# P04464 (Calmodulin), Triticum aestivum

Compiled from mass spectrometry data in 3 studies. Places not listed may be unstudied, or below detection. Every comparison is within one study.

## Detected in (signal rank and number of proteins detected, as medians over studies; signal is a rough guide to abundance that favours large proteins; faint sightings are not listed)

- root [#480 of 6100 (1 study)]
- leaf [#1100 of 4100 (1 study)]

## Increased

- leaf apoplastic fluid of bread wheat (Triticum aestivum) seedlings; leaf rust (P. triticina race-1, 5 d) vs mock, in susceptible Thatcher: 3.1× (n=3)